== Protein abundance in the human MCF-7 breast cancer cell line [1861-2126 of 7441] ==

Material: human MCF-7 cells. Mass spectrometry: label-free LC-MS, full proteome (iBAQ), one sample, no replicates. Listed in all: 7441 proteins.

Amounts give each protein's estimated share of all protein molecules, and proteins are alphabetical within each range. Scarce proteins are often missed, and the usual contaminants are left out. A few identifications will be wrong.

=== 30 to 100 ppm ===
• AAMP
• AAR2
• AASDHPPT
• ABCF3
• ABHD10
• ADD1
• ADO
• AGO1
• ALDH16A1
• AMPD2
• AP1S1
• AP3D1
• APOO
• ARHGEF1
• ARPC1A
• ASMTL
• ATAD3A
• ATG7
• ATP2B1
• ATP6AP2
• BOLA1
• BRIX1
• BUD23
• C9orf78
• CA12
• CAB39
• CAPZA2
• CD276
• CD2AP
• CDK12
• CDK2
• CHP1
• CMAS
• CNN2
• CNOT1
• CNOT2
• CNOT9
• CNPY3
• COPS3
• COQ7
• CPSF3
• CPSF4
• CRABP1
• CRNKL1
• CSNK1A1
• CYB5R1
• CYBA
• CYP51A1
• DBR1
• DBT
• DCTN4
• DDRGK1
• DNAJB11
• DNMT1
• DPP7
• EARS2
• ECI2
• EFEMP1
• EFHD2
• EIF2B5
• EIF3G
• ELAC2
• EMC4
• EMG1
• EPS15L1
• ERG28
• ERLIN2
• EXOC7
• EXOSC2
• EXOSC5
• EXOSC9
• FAHD2A
• FAM3C
• FAM91A1
• FITM2
• FRG1
• GATA3
• GATAD2B
• GEMIN4
• GET4
• GMFG
• GMPPB
• GNA13
• GNAS
• GORASP2
• GOSR2
• GPALPP1
• GSKIP
• GUK1
• H2AC6/H2AC25/H2AC4
• HDDC2
• HDGFL2
• HIBCH
• HMGA1
• HPDL
• HSPA4L
• HUWE1
• IMMT
• INF2
• IPO9
• IRF2BP2
• ISCU
• KDSR
• KGD4
• LAD1
• LARP4B
• LARP7
• LMAN2
• LMNB2
• LRRFIP1
• LSR
• LYPLA2
• MAPT
• MAVS
• MCCC1
• MCRIP2
• MDC1
• MEAK7
• MINPP1
• MIX23
• MLYCD
• MOGS
• MPI
• MRGBP
• MRPL1
• MRPL2
• MRPL43
• MRPL49
• MRPS18A
• MRPS27
• MRPS35
• MSRB2
• MT-CO2
• MTA1
• MTCH2
• MVK
• MYCBP
• MYO1D
• NAGK
• NDUFB9
• NEBL
• NELFB
• NFS1
• NGDN
• NMD3
• NOC2L
• NOP56
• NSUN5
• NUFIP2
• NUP155
• NUP88
• ORMDL3
• OSBPL9
• OTUD6B
• OXCT1
• PACS1
• PAIP1
• PCYOX1L
• PDE12
• PDGFRB
• PDK3
• PDXDC1
• PEPD
• PHAX
• PHF23
• PLCG1
• POLD3
• POLR2H
• POLR2J/POLR2J2/POLR2J3
• PON2
• POP1
• PPID
• PPP4R2
• PPP4R3A
• PREP
• PRIM2
• PRKAA1
• PRKRIP1
• PSMD14
• QDPR
• QRICH1
• RAB10
• RAB25
• RABL3
• RBBP9
• RBM25
• RELA
• RER1
• RHOC
• RMI2
• RNASEH2A
• RNF40
• RPRD2
• RPS27L
• RRM2
• RRP12
• RSRC2
• RSU1
• RTN1
• SAMHD1
• SCAMP2
• SCARB1
• SCFD1
• SCO1
• SCYL1
• SDC1
• SDSL
• SEC16A
• SEC23IP
• SEPTIN6
• SERPINB8
• SH3GLB1
• SH3GLB2
• SIN3A
• SIRT5
• SKIC3
• SLC25A24
• SLC44A2
• SMAD2
• SMARCE1
• SMNDC1
• SMU1
• SNAP29
• SNRPC
• SP1
• SRPK1
• SRRM2
• SRSF5
• SSH3
• STAT3
• STX7
• STXBP2
• SUDS3
• SYMPK
• TBC1D15
• TBC1D5
• TBL2
• TBRG4
• TCEAL4
• TECR
• TES
• THUMPD3
• TMEM263
• TMEM43
• TPM1
• TPP2
• TRIP13
• TSC22D4
• TSG101
• TUBA1C
• TWF2
• UBA6
• UBE2D1/UBE2D4
• UBLCP1
• VAMP8
• VAV2
• VPS33B
• VPS45
• VPS53
• WASF2
• WASH3P/WASH2P/WASHC1
• WASHC5
• WTAP
• YAP1
• ZNF217
• ZW10